# Homo sapiens TIMMDC1 Complex I assembly factor TIMMDC1, mitochondrial (entries 1 to 272 of 544)

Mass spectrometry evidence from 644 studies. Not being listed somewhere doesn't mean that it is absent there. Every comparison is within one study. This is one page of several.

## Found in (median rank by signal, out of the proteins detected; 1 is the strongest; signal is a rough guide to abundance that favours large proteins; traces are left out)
* OV231 cells | rank 960 of 7200 (1 study)
* PEO1 cells | rank 1200 of 6300 (1 study)
* proximal tubular epithelial cells | rank 1200 of 6400 (1 study)
* right ventricle myocardium | rank 820 of 2600 (1 study)
* MUTZ-3 cells | rank 1200 of 4200 (1 study)
* low-grade serous ovarian cancer cells | rank 1100 of 3400 (1 study)
* cultured adipocytes | rank 1500 of 6000 (1 study)
* left ventricle myocardium | rank 1000 of 2700 (2 studies, 680 to 1300)
* heart left ventricle | rank 1400 of 5500 (3 studies, 800 to 1800)
* OMM2.3 cells | rank 1100 of 3300 (1 study)
* SK-MEL-28 cells | rank 1700 of 7000 (2 studies, 1400 to 1900)
* KMS-34 cells | rank 1400 of 4700 (1 study)
* bile duct | rank 1400 of 4600 (1 study)
* BE(2)-C cells | rank 1800 of 7400 (1 study)
* KM12L4a cells | rank 1600 of 5600 (1 study)
* 451Lu cells | rank 1300 of 4000 (1 study)
* left ventricle | rank 1500 of 5000 (5 studies, 1300 to 1700)
* right atrium | rank 1600 of 5200 (2 studies, 1500 to 1600)
* interventricular septum | rank 1600 of 5400 (1 study)
* WM239A cells | rank 1800 of 7200 (1 study)
* N/TERT-1 keratinocytes | rank 1800 of 6900 (1 study)
* iPSC-derived cardioids | rank 1500 of 4600 (1 study)
* 2-cell embryo | rank 1700 of 6100 (1 study)
* germinal vesicle oocytes | rank 1700 of 6000 (1 study)
* HCC1937 cells | rank 1400 of 4100 (1 study)
* left atrium | rank 1700 of 5300 (1 study)
* OVCAR-3 cells | rank 2200 of 8700 (2 studies, 890 to 3500)
* HaCaT cells (Homo sapiens with Human alphaherpesvirus 1) | rank 1900 of 6600 (1 study)
* Hs 578T cells | rank 1800 of 5800 (1 study)
* SCaBER cells | rank 1800 of 5400 (1 study)
* cardiac microtissue | rank 1400 of 3300 (1 study)
* HT-1080 cells | rank 1800 of 5000 (5 studies, 860 to 2700)
* CD4+ T cells | rank 2200 of 7700 (1 study)
* adrenal gland | rank 2100 of 6900 (2 studies, 1400 to 2800)
* right atrial appendage | rank 1600 of 3900 (1 study)
* NUGC-4 cells | rank 1200 of 2300 (1 study)
* OV81.2 cells | rank 2200 of 7200 (1 study)
* microglia | rank 2200 of 7200 (1 study)
* LNCaP cells | rank 2000 of 6000 (7 studies, 940 to 2600)
* A431 cells | rank 2300 of 7900 (3 studies, 1700 to 2300)
* kidney cortex | rank 2100 of 6200 (1 study)
* T47D cells | rank 2100 of 5900 (3 studies, 1900 to 2300)
* granulosa cells | rank 1700 of 4000 (4 studies, 1400 to 2200)
* RH36 cells | rank 1800 of 4300 (1 study)
* heart | rank 1800 of 4200 (3 studies, 1200 to 1800)
* Huh7 cells (Homo sapiens with Severe acute respiratory syndrome coronavirus 2) | rank 2400 of 7600 (1 study)
* mesenchymal stem cells | rank 2200 of 6300 (1 study)
* MDA-MB-435 cells | rank 1300 of 2000 (1 study)
* SU.86.86 cells | rank 2500 of 7900 (1 study)
* KYSE-270 cells | rank 2600 of 8300 (1 study)
* PSN1 cells | rank 2700 of 8900 (1 study)
* OKF6/TERT1 cells | rank 1900 of 4100 (1 study)
* iPSC-derived cardiomyocytes | rank 2300 of 6300 (4 studies, 2100 to 3400)
* CD4+ CAR-T cells | rank 2100 of 5100 (1 study)
* A549 cells (Homo sapiens with Simian adenovirus Y25 with Severe acute respiratory syndrome coronavirus 2) | rank 2400 of 6400 (1 study)
* MKN45 cells | rank 1500 of 2400 (1 study)
* monocyte-derived macrophages | rank 2300 of 5700 (5 studies, 2000 to 3800)
* A673 cells | rank 2400 of 6300 (1 study)
* kidney | rank 2000 of 4500 (3 studies, 1800 to 2900)
* occipital artery | rank 2000 of 4200 (1 study)
* lung microvascular endothelial cells | rank 2000 of 4600 (1 study)
* MDA-MB-468 cells | rank 2300 of 5600 (5 studies, 1700 to 3200)
* MM6 cells | rank 2300 of 5900 (1 study)
* kidney tubular epithelial cells | rank 2900 of 9200 (1 study)
* SNU-C5 cells (Homo sapiens with Escherichia coli) | rank 2900 of 9100 (1 study)
* HEK293T cells (Homo sapiens with Severe acute respiratory syndrome coronavirus 2) | rank 2200 of 5200 (1 study)
* placenta barrier model | rank 2600 of 7000 (1 study)
* HBLAK cells | rank 1500 of 2400 (1 study)
* MDA-MB-415 cells | rank 2000 of 4000 (1 study)
* cultured cancer cells | rank 2800 of 8300 (1 study)
* K029A cells | rank 2500 of 6600 (1 study)
* 293T cells (Homo sapiens with Severe acute respiratory syndrome coronavirus 2) | rank 2700 of 7600 (1 study)
* midbrain organoids | rank 2400 of 6300 (1 study)
* 293T cells | rank 2700 of 7600 (1 study)
* T-REx-293 cells | rank 2600 of 7100 (2 studies, 2400 to 2800)
* hESC-derived organoids | rank 2600 of 7200 (1 study)
* 22Rv1 cells | rank 2500 of 6300 (4 studies, 1900 to 3300)
* 1321N1 cells | rank 3300 of 11000 (1 study)
* craniopharyngioma | rank 2300 of 5300 (1 study)
* ML-2 cells | rank 2400 of 5800 (1 study)
* SF188 cells | rank 1700 of 2800 (1 study)
* subcutaneous adipose tissue | rank 2000 of 3900 (1 study)
* Ishikawa cells | rank 2700 of 6800 (1 study)
* NCI-H660 cells | rank 3100 of 9500 (1 study)
* hepatocytes | rank 2200 of 4500 (5 studies, 1800 to 2500)
* SK-MEL-2 cells | rank 2600 of 6600 (1 study)
* SNU-C5 cells | rank 2900 of 8000 (1 study)
* UM-UC-3 cells | rank 2100 of 4100 (2 studies, 1300 to 2900)
* Huh7 cells (Homo sapiens with SARS coronavirus) | rank 2600 of 6500 (1 study)
* prefrontal cortex | rank 3000 of 8500 (1 study)
* Huh7 cells (Homo sapiens with MERS coronavirus) | rank 2700 of 6900 (1 study)
* HAP1 cells | rank 2800 of 7100 (9 studies, middle half 1800 to 3300)
* RC-K8 cells | rank 2900 of 7800 (1 study)
* BT-20 cells | rank 2600 of 6000 (2 studies, 2100 to 3000)
* liver sinusoidal endothelial cells | rank 2700 of 6800 (1 study)
* iPSC-derived macrophages | rank 2700 of 6400 (2 studies, 2400 to 3000)
* SIG-M5 cells | rank 2500 of 5800 (1 study)
* HFFF-TERT fibroblasts (Homo sapiens with human cytomegalovirus) | rank 2900 of 7300 (1 study)
* PC-3 cells | rank 2700 of 6400 (9 studies, middle half 2100 to 2800)
* fibroblasts (Homo sapiens with Human betaherpesvirus 5) | rank 2800 of 6900 (1 study)
* ChiPS4 cells | rank 2100 of 3900 (1 study)
* HEK293 cells | rank 2800 of 6800 (32 studies, middle half 2300 to 3100)
* MV4-11 cells | rank 2800 of 6700 (5 studies, 1900 to 4600)
* BT-474 cells | rank 3000 of 7700 (2 studies, 1900 to 4000)
* LPS141 cells | rank 2800 of 6600 (1 study)
* THP-1 cells | rank 2600 of 6000 (10 studies, middle half 1800 to 3200)
* DAOY cells | rank 2600 of 5900 (2 studies, 2100 to 3100)
* RERF-LC-KJ cells | rank 1900 of 3300 (1 study)
* MEL202 R625G-DEG cells | rank 3000 of 7900 (1 study)
* OE33 cells | rank 2500 of 5500 (1 study)
* HEK293T cells | rank 2700 of 6300 (27 studies, middle half 2100 to 3400)
* Mono-Mac-6 cells | rank 2600 of 6000 (1 study)
* A549-ACE2 cells | rank 2600 of 5700 (3 studies, 2500 to 2900)
* naive pluripotent stem cells | rank 2300 of 4300 (1 study)
* Kasumi-1 cells | rank 2500 of 5200 (2 studies, 2200 to 2700)
* amniotic fluid cells | rank 1800 of 2700 (1 study)
* MEG-01 cells | rank 2900 of 7300 (2 studies, 2000 to 3900)
* VCaP cells | rank 2900 of 7100 (1 study)
* bladder cancer cell lines | rank 2400 of 4900 (1 study)
* WaGa cells (Homo sapiens with Merkel cell polyomavirus) | rank 2200 of 4200 (1 study)
* PL-21 cells | rank 2600 of 5700 (1 study)
* 3D bone model | rank 2000 of 3300 (1 study)
* A549 cells (Homo sapiens with Human adenovirus C serotype 5) | rank 2600 of 5600 (1 study)
* myocardium | rank 1800 of 2800 (1 study)
* RT-112 cells | rank 1800 of 2600 (1 study)
* MCF7 cells | rank 3000 of 7500 (12 studies, middle half 2600 to 3800)
* mature monocyte-derived dendritic cells | rank 2100 of 3800 (1 study)
* C-28/I2 cells | rank 2200 of 3800 (1 study)
* PLB-985 cells | rank 2700 of 5900 (1 study)
* induced neurons | rank 3100 of 8000 (2 studies, 220 to 6000)
* U-87 MG cells | rank 3100 of 7900 (2 studies, 2900 to 3300)
* prostate cancer cells | rank 3200 of 8400 (2 studies, 2900 to 3500)
* iPSC-derived cardiac cells | rank 2900 of 6800 (1 study)
* bone marrow plasma cells | rank 2200 of 3900 (1 study)
* A549-ACE2 cells (Homo sapiens with Severe acute respiratory syndrome-related coronavirus) | rank 2700 of 5700 (1 study)
* OCI-AML2 cells | rank 2800 of 6100 (1 study)
* Flp-In T-REx 293 cells | rank 3200 of 8300 (1 study)
* mature monocyte-derived dendritic cells (Homo sapiens with human herpesvirus 2) | rank 2200 of 3800 (1 study)
* LNCaP AI cells | rank 2900 of 6700 (1 study)
* adipocytes | rank 2200 of 3700 (2 studies, 2100 to 2300)
* NB1 cells | rank 3300 of 8300 (2 studies, 2100 to 4400)
* T cells | rank 2200 of 3700 (1 study)
* NLF cells | rank 2100 of 3600 (1 study)
* induced pluripotent stem cells | rank 3200 of 7800 (11 studies, middle half 2800 to 4000)
* Huh7 cells | rank 3100 of 7500 (8 studies, middle half 2300 to 3600)
* A431/CCKBR cells | rank 2100 of 3500 (1 study)
* SH-SY5Y cells | rank 3100 of 7500 (12 studies, middle half 2600 to 4100)
* prostate tumor orthograft (Homo sapiens with Mus musculus) | rank 1900 of 2700 (1 study)
* jejunal enterocytes | rank 2800 of 6200 (1 study)
* NCI-H1975 cells | rank 3200 of 7900 (1 study)
* SK-N-BE(2) cells | rank 2900 of 6600 (2 studies, 2600 to 3200)
* pancreatic cancer cells | rank 2800 of 5900 (2 studies, 2600 to 3000)
* Ramos cells | rank 3000 of 6700 (2 studies, 2600 to 3400)
* A549 cells | rank 3000 of 6700 (22 studies, middle half 2700 to 3400)
* cardiac organoids | rank 2600 of 5200 (2 studies, 2100 to 3200)
* renal proximal tubular epithelial cells | rank 2900 of 6400 (1 study)
* diffuse intrinsic pontine glioma cells | rank 2300 of 3800 (1 study)
* acute myeloid leukemia cells | rank 2400 of 4300 (1 study)
* placental villi | rank 2100 of 3200 (1 study)
* CuFi-5 cells | rank 2200 of 3700 (1 study)
* SK-N-BE(2)-C cells | rank 2500 of 4700 (1 study)
* AML cells | rank 2900 of 6000 (3 studies, 2100 to 3700)
* BT-549 cells | rank 3100 of 7200 (2 studies, 2400 to 3900)
* SK-BR-3 cells | rank 2800 of 5600 (1 study)
* OCI-AML3 cells | rank 2400 of 4300 (3 studies, 2100 to 2500)
* HSMM-C3 cells | rank 2400 of 4100 (1 study)
* limbal epithelial stem cells | rank 2400 of 4100 (1 study)
* SK-N-BE(2) cells (Homo sapiens with Human alphaherpesvirus 3) | rank 2800 of 5600 (1 study)
* giant cell tumor of bone cells | rank 3100 of 7000 (1 study)
* A549-ACE2 cells (Homo sapiens with Severe acute respiratory syndrome coronavirus 2) | rank 2800 of 5700 (3 studies, 2700 to 3200)
* OECM-1 cells | rank 3000 of 6700 (1 study)
* BLM cells | rank 3300 of 7700 (1 study)
* glioma stem cells | rank 3400 of 8500 (2 studies, 3200 to 3700)
* A375R cells | rank 2800 of 5600 (1 study)
* QH cells | rank 2200 of 3500 (1 study)
* skeletal muscle | rank 2500 of 4400 (4 studies, 2200 to 3500)
* renal proximal tubular epithelial cells (Homo sapiens with BK polyomavirus) | rank 3000 of 6400 (1 study)
* colorectal cancer organoids | rank 3000 of 6200 (1 study)
* iPSC-derived neurons | rank 3300 of 7500 (4 studies, 2300 to 5100)
* U937 cells | rank 2800 of 5400 (6 studies, 2000 to 3600)
* SaOS-2 cells | rank 3200 of 7000 (1 study)
* mature monocyte-derived dendritic cells (Homo sapiens with human herpesvirus 1) | rank 2400 of 3800 (1 study)
* SW480 cells | rank 3300 of 7400 (6 studies, 3100 to 5500)
* monocyte-derived mature dendritic cells (Homo sapiens with Human alphaherpesvirus 1) | rank 2400 of 3900 (1 study)
* RD cells | rank 3400 of 7700 (2 studies, 2400 to 4400)
* A549 cells (Homo sapiens with Influenza A virus) | rank 3200 of 7100 (4 studies, 3100 to 4100)
* valve interstitial cells | rank 3400 of 7600 (1 study)
* SET-2 cells | rank 3000 of 5900 (1 study)
* EBC-1 cells | rank 3200 of 7100 (1 study)
* blastocyst | rank 2900 of 5800 (1 study)
* keratinocytes | rank 2400 of 4000 (1 study)
* MDA-MB-231-LM2 cells | rank 2900 of 5600 (1 study)
* differentiated neural progenitor cells | rank 3000 of 5900 (1 study)
* synovial membrane | rank 3200 of 7000 (1 study)
* THP-1 macrophages | rank 2800 of 5200 (6 studies, 1600 to 3600)
* foreskin fibroblasts | rank 3300 of 7200 (1 study)
* OCI-AML5 cells | rank 3000 of 5900 (1 study)
* HEL92.1.7 cells | rank 3000 of 5800 (1 study)
* leukemic stem/progenitor cells | rank 3500 of 7800 (1 study)
* RKO cells | rank 3300 of 7000 (5 studies, 2200 to 3800)
* SUM159PT cells | rank 2900 of 5600 (4 studies, 2200 to 4000)
* QBI-293 cells | rank 3300 of 7000 (1 study)
* NB4 cells | rank 3100 of 6000 (1 study)
* liver spheroids | rank 3000 of 5900 (1 study)
* H1299 cells | rank 3400 of 7500 (2 studies, 2400 to 4500)
* astrocytes (Homo sapiens with Human immunodeficiency virus 1 with Severe acute respiratory syndrome coronavirus 2) | rank 3000 of 5600 (1 study)
* NBL-S cells | rank 2500 of 3900 (1 study)
* iPSC-derived astrocytes | rank 3300 of 6900 (2 studies, 2000 to 4700)
* monocyte-derived mature dendritic cells (Homo sapiens with Human alphaherpesvirus 2) | rank 2500 of 3900 (1 study)
* pericytes (Homo sapiens with Severe acute respiratory syndrome coronavirus 2) | rank 3200 of 6500 (1 study)
* hepatic stellate cells | rank 3200 of 6400 (1 study)
* macrophages | rank 2500 of 3900 (1 study)
* monocyte-derived mature dendritic cells | rank 2500 of 3900 (1 study)
* A549 cells (Homo sapiens with Severe acute respiratory syndrome coronavirus 2) | rank 3000 of 5500 (2 studies, 2400 to 3500)
* astrocytes | rank 3000 of 5600 (1 study)
* liver | rank 2900 of 5100 (9 studies, middle half 2200 to 3400)
* cancer-associated fibroblasts | rank 3300 of 6700 (2 studies, 2800 to 3700)
* retinal pigment epithelium | rank 3400 of 7100 (1 study)
* HL-60 cells | rank 3100 of 5700 (3 studies, 2600 to 3300)
* iPSC-derived astrocytes (Homo sapiens with JC polyomavirus) | rank 3500 of 7600 (1 study)
* temporal artery | rank 2600 of 4200 (1 study)
* colon | rank 3000 of 5600 (2 studies, 2600 to 3500)
* gastric cancer cell lines | rank 3500 of 7500 (1 study)
* RPE-1 cells | rank 2800 of 4600 (1 study)
* astrocytes (Homo sapiens with Severe acute respiratory syndrome coronavirus 2) | rank 3000 of 5600 (1 study)
* neural stem cells | rank 3800 of 8400 (2 studies, 3600 to 3900)
* MCF10A cells | rank 3400 of 6800 (6 studies, 2000 to 4300)
* HCT116 cells | rank 3300 of 6500 (18 studies, middle half 2800 to 3700)
* pericytes (Homo sapiens with Human immunodeficiency virus 1 with Severe acute respiratory syndrome coronavirus 2) | rank 3300 of 6500 (1 study)
* pericytes | rank 3300 of 6500 (1 study)
* KG-1a cells | rank 3200 of 6000 (1 study)
* breast tumor | rank 3400 of 6700 (1 study)
* THP-1 macrophages (Homo sapiens with Vaccinia virus) | rank 3500 of 7200 (1 study)
* embryonic stem cells | rank 3700 of 8100 (4 studies, 2700 to 4800)
* HepG2 cells | rank 3500 of 7200 (13 studies, middle half 3200 to 4200)
* HepAD38 cells | rank 2800 of 4400 (1 study)
* HCCLM3 cells | rank 3200 of 5800 (1 study)
* MM.1S cells | rank 3100 of 5600 (6 studies, 2700 to 4700)
* A549 cells (Homo sapiens with Influenza B virus) | rank 3100 of 5300 (1 study)
* KG-1 cells | rank 3300 of 6000 (1 study)
* SK-OV-3 cells | rank 2900 of 4800 (1 study)
* SKM-1 cells | rank 3300 of 6000 (1 study)
* enteroids | rank 3400 of 6300 (1 study)
* MDA-MB-231 cells | rank 3400 of 6500 (12 studies, middle half 3200 to 4100)
* tumor pericytes | rank 3200 of 5600 (1 study)
* HaCaT cells | rank 3900 of 8400 (3 studies, 3300 to 4000)
* embryoid bodies | rank 3600 of 7200 (1 study)
* GSC456 glioblastoma stem cells | rank 3600 of 7000 (1 study)
* HMC3 cells | rank 3900 of 8100 (2 studies, 3300 to 4400)
* U2OS cells | rank 3700 of 7500 (8 studies, middle half 3300 to 4600)
* LS180 cells | rank 4500 of 11000 (1 study)
* KM12C cells | rank 3500 of 6800 (1 study)
* U1 cells (Homo sapiens with Human immunodeficiency virus 1) | rank 3500 of 6400 (1 study)
* cancer cell lines | rank 3600 of 6900 (2 studies, 3500 to 3700)
* NALM-6 cells | rank 3900 of 8100 (1 study)
* K562 cells | rank 3700 of 7300 (13 studies, middle half 2900 to 4000)
* lung | rank 4000 of 8800 (3 studies, 3000 to 5500)
* bone marrow mesenchymal stem cells | rank 3600 of 7100 (1 study)
* EOL-1 cells | rank 3300 of 5900 (1 study)
* HBEC3-KT cells | rank 3000 of 4600 (1 study)
* A375 cells | rank 3400 of 6200 (10 studies, middle half 3000 to 4300)
* low-grade serous ovarian carcinoma cell lines | rank 3200 of 5500 (1 study)
* soleus muscle | rank 3000 of 4700 (2 studies, 2300 to 3600)
* MFM223 and MDA-MB-231 cells | rank 3700 of 6900 (1 study)
* mobilized peripheral blood CD34+ cells | rank 4000 of 8300 (1 study)
* MIA PaCa-2 cells | rank 3400 of 6100 (8 studies, middle half 3000 to 3600)
* A549-hACE2 cells | rank 3600 of 6700 (1 study)
* medulloblastoma | rank 4000 of 8200 (1 study)
* ARPE-19 cells | rank 4000 of 8300 (1 study)
* liver metastasis | rank 3700 of 7000 (1 study)
* HFF-1 cells (Homo sapiens with Human betaherpesvirus 5) | rank 3200 of 5100 (1 study)
* brain | rank 3300 of 5500 (2 studies, 2200 to 4400)